Title: acs-13, Long-chain-fatty-acid--CoA ligase in Caenorhabditis elegans

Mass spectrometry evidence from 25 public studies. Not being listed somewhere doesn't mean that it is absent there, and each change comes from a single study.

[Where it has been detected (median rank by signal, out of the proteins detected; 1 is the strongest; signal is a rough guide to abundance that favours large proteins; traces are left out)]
intestine | rank 270 of 2100 (1 study)
young adult | rank 460 of 4900 (3 studies, 270 to 1100)
whole animal | rank 460 of 4300 (3 studies, 370 to 1100)
whole body | rank 630 of 5100 (5 studies, 260 to 1200)
gonad | rank 540 of 2500 (1 study)
larva | rank 620 of 3300 (1 study)
whole organism | rank 760 of 4500 (5 studies, 610 to 2000)
L4 larva | rank 610 of 1700 (1 study)
germline | rank 480 of 720 (1 study)
adult worm | rank 980 of 2100 (1 study)
embryo | rank 1000 of 1900 (1 study)
whole worm | rank 930 of 1400 (1 study)
dauer larva | rank 1400 of 3100 (1 study)

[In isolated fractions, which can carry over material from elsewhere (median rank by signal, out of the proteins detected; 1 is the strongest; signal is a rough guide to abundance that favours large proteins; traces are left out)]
whole animal, insoluble fraction | rank 510 of 3900 (1 study)
whole animal, polysomes | rank 500 of 2900 (1 study)
whole-animal lysate, soluble fraction | rank 1100 of 4000 (1 study)

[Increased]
whole daf-2(e1370) mutant Caenorhabditis elegans larvae | L3 larvae (exiting dauer) vs dauer larvae | 6.9-fold (n=3)
insoluble fraction of lysate from non-synchronized hsp-17 deletion Caenorhabditis elegans heated at 37 °C | added Sip1 vs no added chaperone | 4.4-fold (n=4)

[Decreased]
single whole adult Caenorhabditis elegans worms | adult day 10 vs adult day 1 | 3.5-fold (n=10)
single whole adult Caenorhabditis elegans worms | adult day 5 vs adult day 1 | 2-fold (n=11)
single whole adult Caenorhabditis elegans worms | adult day 10 vs adult day 5 | 1.8-fold (n=10)
insoluble protein aggregates from Caenorhabditis elegans | day 6 vs day 0, wild type | 1.7-fold (n=3)
soluble fraction of lysate from non-synchronized hsp-17 deletion Caenorhabditis elegans heated at 37 °C | added Sip1 vs no added chaperone | 1.6-fold (n=4)
whole adult C. elegans worms | day 5 vs day 1 of adulthood, wild type | 1.5-fold (n=4)
whole adult C. elegans worms | day 15 vs day 1 of adulthood, wild type | 1.5-fold (n=4)
whole adult Caenorhabditis elegans worms fed E. coli HT115 | adult day 12 vs adult day 2, both control RNAi | 2.2-fold (n=5)

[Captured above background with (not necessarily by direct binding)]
antiserum co-immunoprecipitations from lysate of mixed-stage Caenorhabditis elegans worms | Sip1 pull-down vs pre-immune serum control, at 20 °C | 13-fold (n=3)
antiserum co-immunoprecipitations from lysate of mixed-stage Caenorhabditis elegans worms | Hsp16.2 pull-down vs pre-immune serum control, at 20 °C | 19-fold (n=3)

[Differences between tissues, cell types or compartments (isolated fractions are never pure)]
Caenorhabditis elegans | gonad vs intestine, single-worm tissue | 3.3-fold lower (n=6)
Caenorhabditis elegans | gonad vs intestine, tissue pooled from five worms | 2.9-fold lower (n=4)
Caenorhabditis elegans | gonad vs intestine | 2.5-fold lower (n=3)